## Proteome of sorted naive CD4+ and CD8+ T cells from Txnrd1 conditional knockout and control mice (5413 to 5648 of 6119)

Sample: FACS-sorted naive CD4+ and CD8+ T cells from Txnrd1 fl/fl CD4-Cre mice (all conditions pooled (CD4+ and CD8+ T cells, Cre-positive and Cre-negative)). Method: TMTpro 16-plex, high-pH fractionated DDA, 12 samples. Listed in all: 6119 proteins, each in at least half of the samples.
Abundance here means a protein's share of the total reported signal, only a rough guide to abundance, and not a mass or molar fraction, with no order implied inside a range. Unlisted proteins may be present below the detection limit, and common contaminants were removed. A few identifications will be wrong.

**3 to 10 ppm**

| Gene | Protein |
| --- | --- |
| Abhd13 | Protein ABHD13 |
| Abhd17a | Alpha/beta hydrolase domain-containing protein 17A |
| Abhd17b | Alpha/beta hydrolase domain-containing protein 17B |
| Actn3 | Alpha-actinin-3 |
| Adcy7 | Adenylate cyclase type 7 |
| Aldh1a1 | Aldehyde dehydrogenase 1A1 |
| Alms1 | Centrosome-associated protein ALMS1 |
| Ankrd54 | Ankyrin repeat domain-containing protein 54 |
| Antkmt | Adenine nucleotide translocase lysine N-methyltransferase |
| Ap4m1 | AP-4 complex subunit mu-1 |
| Ap5m1 | AP-5 complex subunit mu-1 |
| Aplf | Aprataxin and PNK-like factor |
| Arfrp1 | ADP-ribosylation factor-related protein 1 |
| Arhgap12 | Rho GTPase-activating protein 12 |
| Aspm | Abnormal spindle-like microcephaly-associated protein homolog |
| Atf7 | Cyclic AMP-dependent transcription factor ATF-7 |
| Atg2b | Autophagy-related protein 2 homolog B |
| Atp2a1 | Sarcoplasmic/endoplasmic reticulum calcium ATPase 1 |
| Bach2 | Transcription regulator protein BACH2 |
| Bcl2l14 | Apoptosis facilitator Bcl-2-like protein 14 |
| Bdp1 | Transcription factor TFIIIB component B'' homolog |
| Blvrb | Flavin reductase (NADPH) |
| Braf | Serine/threonine-protein kinase B-raf |
| Btla | B- and T-lymphocyte attenuator |
| Bud13 | BUD13 homolog |
| Cab39l | Calcium-binding protein 39-like |
| Ccdc15 | Coiled-coil domain-containing protein 15 |
| Ccdc82 | Coiled-coil domain-containing protein 82 |
| Ccdc90b | Coiled-coil domain-containing protein 90B, mitochondrial |
| Cd1d1/Cd1d2 | Antigen-presenting glycoprotein CD1d1 |
| Cd209b | CD209 antigen-like protein B |
| Cd84 | SLAM family member 5 |
| Cdc26 | Anaphase-promoting complex subunit CDC26 |
| Cdyl2 | Chromodomain Y-like protein 2 |
| Cenpe | Centromere-associated protein E |
| Cenpq | Centromere protein Q |
| Cenpt | Centromere protein T |
| Cenpx | Centromere protein X |
| Cep44 | Centrosomal protein of 44 kDa |
| Cep95 | Centrosomal protein of 95 kDa |
| Cers5 | Ceramide synthase 5 |
| Cfap298 | Cilia- and flagella-associated protein 298 |
| Chfr | E3 ubiquitin-protein ligase CHFR |
| Chmp7 | Charged multivesicular body protein 7 |
| Chuk | Inhibitor of nuclear factor kappa-B kinase subunit alpha |
| Cic | Protein capicua homolog |
| Clspn | Claspin |
| Cntrob | Centrobin |
| Commd9 | COMM domain-containing protein 9 |
| Cops7b | COP9 signalosome complex subunit 7b |
| Crybg1 | Crystallin beta-gamma domain containing 1 |
| Cyfip1 | Cytoplasmic FMR1-interacting protein 1 |
| Dcun1d2 | DCN1-like protein 2 |
| Dip2b | Disco-interacting protein 2 homolog B |
| Dnajc21 | DnaJ homolog subfamily C member 21 |
| Dnlz | DNL-type zinc finger protein |
| Dnmbp | Dynamin-binding protein |
| Dusp11 | RNA/RNP complex-1-interacting phosphatase |
| Edrf1 | Erythroid differentiation-related factor 1 |
| Eeig1 | Early estrogen-induced gene 1 protein |
| Elp5 | Elongator complex protein 5 |
| Endod1 | Endonuclease domain-containing 1 protein |
| Ergic2 | Endoplasmic reticulum-Golgi intermediate compartment protein 2 |
| Espl1 | Separin |
| Etv3 | ETS translocation variant 3 |
| Exd2 | Exonuclease 3'-5' domain-containing protein 2 |
| F8a1 | 40-kDa huntingtin-associated protein |
| Fam118a | Protein FAM118A |
| Fam20b | Glycosaminoglycan xylosylkinase |
| Fbxo5 | F-box only protein 5 |
| Fchsd2 | F-BAR and double SH3 domains protein 2 |
| Fdft1 | Squalene synthase |
| Fdx1 | Adrenodoxin, mitochondrial |
| Fmo5 | Flavin-containing monooxygenase 5 |
| Fn1 | Fibronectin |
| Gabpb2 | GA-binding protein subunit beta-2 |
| Galnt6 | Polypeptide N-acetylgalactosaminyltransferase 6 |
| Gatm | Glycine amidinotransferase, mitochondrial |
| Ghitm | Growth hormone-inducible transmembrane protein |
| Gm49510 | SH3 domain-binding protein 1 |
| Gon7 | EKC/KEOPS complex subunit GON7 |
| Gpat4 | Glycerol-3-phosphate acyltransferase 4 |
| Gpn3 | GPN-loop GTPase 3 |
| Gpr89 | Golgi pH regulator |
| Gprasp1 | G-protein coupled receptor-associated sorting protein 1 |
| Gzmc | Granzyme C |
| Haus8 | HAUS augmin-like complex subunit 8 |
| Heca | Hdc homolog, cell cycle regulator |
| Hivep2 | Transcription factor HIVEP2 |
| Hsf1 | Heat shock factor protein 1 |
| Idnk | Probable gluconokinase |
| Ifngr1 | Interferon gamma receptor 1 |
| Ighd | Ig delta chain C region secreted form |
| Il6st | Interleukin-6 receptor subunit beta |
| Il7r | Interleukin-7 receptor subunit alpha |
| Ing1 | Inhibitor of growth protein 1 |
| Ino80c | INO80 complex subunit C |
| Irak1 | Interleukin-1 receptor-associated kinase 1 |
| Isoc2b | Isochorismatase domain-containing protein 2B |
| Kbtbd4 | Kelch repeat and BTB domain-containing protein 4 |
| Kctd10 | BTB/POZ domain-containing adapter for CUL3-mediated RhoA degradation protein 3 |
| Kdm8 | Bifunctional peptidase and arginyl-hydroxylase JMJD5 |
| Lin54 | Protein lin-54 homolog |
| Lipe | Hormone-sensitive lipase |
| Lmf1 | Lipase maturation factor 1 |
| Lpgat1 | Acyl-CoA:lysophosphatidylglycerol acyltransferase 1 |
| Lrrc1 | Leucine-rich repeat-containing protein 1 |
| Lrrc20 | Leucine-rich repeat-containing protein 20 |
| Man2a2 | Alpha-mannosidase 2x |
| Map3k4 | Mitogen-activated protein kinase kinase kinase 4 |
| Map3k5 | Mitogen-activated protein kinase kinase kinase 5 |
| Mapk7 | Mitogen-activated protein kinase 7 |
| Mars2 | Methionine--tRNA ligase, mitochondrial |
| Mcph1 | Microcephalin |
| Med13l | Mediator of RNA polymerase II transcription subunit 13-like |
| Med25 | Mediator of RNA polymerase II transcription subunit 25 |
| Metap1d | Methionine aminopeptidase 1D, mitochondrial |
| Mknk1 | MAP kinase-interacting serine/threonine-protein kinase 1 |
| Mllt6 | Myeloid/lymphoid or mixed-lineage leukemia; translocated to, 6 |
| Mpc2 | Mitochondrial pyruvate carrier 2 |
| Mrfap1 | MORF4 family-associated protein 1 |
| Mrpl42 | Large ribosomal subunit protein mL42 |
| Mrps14 | Small ribosomal subunit protein uS14m |
| Mrs2 | Magnesium transporter MRS2 homolog, mitochondrial |
| mt-Nd2 | NADH-ubiquinone oxidoreductase chain 2 |
| Mthfsd | Methenyltetrahydrofolate synthase domain-containing protein |
| Mtmr2 | Phosphatidylinositol-3,5-bisphosphate 3-phosphatase MTMR2 |
| Mtmr9 | Myotubularin-related protein 9 |
| Mtrf1l | Peptide chain release factor 1-like, mitochondrial |
| Mtss1 | Protein MTSS 1 |
| Ncoa1 | Nuclear receptor coactivator 1 |
| Ndufaf5 | Arginine-hydroxylase NDUFAF5, mitochondrial |
| Nemp2 | Nuclear envelope integral membrane protein 2 |
| Nsl1 | Kinetochore-associated protein NSL1 homolog |
| Nt5m | 5'(3')-deoxyribonucleotidase, mitochondrial |
| Ntmt1 | N-terminal Xaa-Pro-Lys N-methyltransferase 1 |
| Nudt4 | Diphosphoinositol polyphosphate phosphohydrolase 2 |
| Nufip1 | FMR1-interacting protein NUFIP1 |
| Numb | Protein numb homolog |
| Ostm1 | Osteopetrosis-associated transmembrane protein 1 |
| Otud7b | OTU domain-containing protein 7B |
| Pacc1 | Proton-activated chloride channel |
| Paip2b | Polyadenylate-binding protein-interacting protein 2B |
| Pakap | PALM2-AKAP2 fusion protein |
| Panx1 | Pannexin-1 |
| Papolg | Poly(A) polymerase gamma |
| Phc2 | Polyhomeotic-like protein 2 |
| Phospho2 | Pyridoxal phosphate phosphatase PHOSPHO2 |
| Pi4k2a | Phosphatidylinositol 4-kinase type 2-alpha |
| Pibf1 | Progesterone immunomodulatory binding factor 1 |
| Pik3ap1 | Phosphoinositide 3-kinase adapter protein 1 |
| Pik3r5 | Phosphoinositide 3-kinase regulatory subunit 5 |
| Pip5k1a | Phosphatidylinositol 4-phosphate 5-kinase type-1 alpha |
| Pisd | Phosphatidylserine decarboxylase proenzyme, mitochondrial |
| Plod3 | Multifunctional procollagen lysine hydroxylase and glycosyltransferase LH3 |
| Poglut2 | Protein O-glucosyltransferase 2 |
| Polr2m | DNA-directed RNA polymerase II subunit GRINL1A |
| Polr3d | DNA-directed RNA polymerase III subunit RPC4 |
| Ppp1r35 | Protein phosphatase 1 regulatory subunit 35 |
| Ppt2 | Lysosomal thioesterase PPT2 |
| Prkag2 | 5'-AMP-activated protein kinase subunit gamma-2 |
| Prx | Periaxin |
| Psme4 | Proteasome activator complex subunit 4 |
| Pwwp2a | PWWP domain-containing protein 2A |
| R3hcc1 | R3H and coiled-coil domain-containing protein 1 |
| Rabif | Guanine nucleotide exchange factor MSS4 |
| Raf1 | RAF proto-oncogene serine/threonine-protein kinase |
| Rag2 | V(D)J recombination-activating protein 2 |
| Ralbp1 | RalA-binding protein 1 |
| Rasal1 | RasGAP-activating-like protein 1 |
| Rce1 | CAAX prenyl protease 2 |
| Recql4 | ATP-dependent DNA helicase Q4 |
| Rfxank | DNA-binding protein RFXANK |
| Ric1 | Guanine nucleotide exchange factor subunit RIC1 |
| Rps6ka4 | Ribosomal protein S6 kinase alpha-4 |
| Rpusd1 | RNA pseudouridylate synthase domain-containing protein 1 |
| Runx2 | Runt-related transcription factor 2 |
| Rusf1 | RUS family member 1 |
| Sclt1 | Sodium channel and clathrin linker 1 |
| Scrn3 | Secernin-3 |
| Selenbp2/Selenbp1 | Selenium-binding protein 2 |
| Setd6 | N-lysine methyltransferase SETD6 |
| Sgsh | Heparan N-sulfatase |
| Sharpin | Sharpin |
| Sik3 | Serine/threonine-protein kinase SIK3 |
| Sirt6 | NAD-dependent protein deacylase sirtuin-6 |
| Slc25a45 | Solute carrier family 25 member 45 |
| Smim8 | Small integral membrane protein 8 |
| Smn1 | Survival motor neuron protein |
| Sorbs1 | Sorbin and SH3 domain-containing protein 1 |
| Spdl1 | Protein Spindly |
| Spindoc | Spindlin interactor and repressor of chromatin-binding protein |
| Ss18 | Protein SSXT |
| Ssna1 | Microtubule nucleation factor SSNA1 |
| St6gal1 | Beta-galactoside alpha-2,6-sialyltransferase 1 |
| Stard3 | StAR-related lipid transfer protein 3 |
| Taf13 | Transcription initiation factor TFIID subunit 13 |
| Tango2 | Transport and Golgi organization 2 homolog |
| Tbc1d22a | TBC1 domain family member 22A |
| Tbx21 | T-box transcription factor TBX21 |
| Tcirg1 | V-type proton ATPase subunit a |
| Tfcp2 | Alpha-globin transcription factor CP2 |
| Timmdc1 | Complex I assembly factor TIMMDC1, mitochondrial |
| Tmem115 | Transmembrane protein 115 |
| Tnnt3 | Troponin T, fast skeletal muscle |
| Top3a | DNA topoisomerase 3-alpha |
| Tor3a | Torsin-3A |
| Traf3 | TNF receptor-associated factor 3 |
| Trafd1 | TRAF-type zinc finger domain-containing protein 1 |
| Trbv16 | T-cell receptor beta chain V region CTL-F3 |
| Trex1 | Three-prime repair exonuclease 1 |
| Trit1 | tRNA dimethylallyltransferase |
| Tspyl1 | Testis-specific Y-encoded-like protein 1 |
| Tti2 | TELO2-interacting protein 2 |
| Uck1 | Uridine-cytidine kinase 1 |
| Uqcc4 | Ubiquinol-cytochrome c reductase complex assembly factor 4 |
| Usp27x/Usp22 | Ubiquitin carboxyl-terminal hydrolase 27 |
| Usp30 | Ubiquitin carboxyl-terminal hydrolase 30 |
| Vps13b | Intermembrane lipid transfer protein VPS13B |
| Vps37a | Vacuolar protein sorting-associated protein 37A |
| Wasl | Actin nucleation-promoting factor WASL |
| Wdr13 | WD repeat-containing protein 13 |
| Wdr7 | WD repeat-containing protein 7 |
| Wwp2 | NEDD4-like E3 ubiquitin-protein ligase WWP2 |
| Xpr1 | Solute carrier family 53 member 1 |
| Yipf4 | Protein YIPF4 |
| Zbtb17 | Zinc finger and BTB domain-containing protein 17 |
| Zbtb34 | Zinc finger and BTB domain containing 34 |
| Zfand2b | AN1-type zinc finger protein 2B |
| Zfp280b | Zinc finger protein 280B |
| Zfp617 | Zfp617 protein |
| Zfp646 | Zinc finger protein 646 |
| Zfp869 | Zinc finger protein 869 |
| Znf32 | Zinc finger protein 32 |
| Znf346 | Zinc finger protein 346 |
| Zrsr2-ps1 | U2 small nuclear ribonucleoprotein auxiliary factor 35 kDa subunit-related protein 2-like |